# Macaca fascicularis EGM_01567 (Sushi domain-containing protein) [G7NWI7]

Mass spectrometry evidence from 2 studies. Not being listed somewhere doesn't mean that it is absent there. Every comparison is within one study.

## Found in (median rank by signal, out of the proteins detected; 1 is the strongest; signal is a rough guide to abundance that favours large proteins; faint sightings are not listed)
- spinal cord; rank 1300 of 5200 (1 study)
- cerebral cortex; rank 2600 of 5300 (1 study)
- liver; rank 2800 of 4300 (1 study)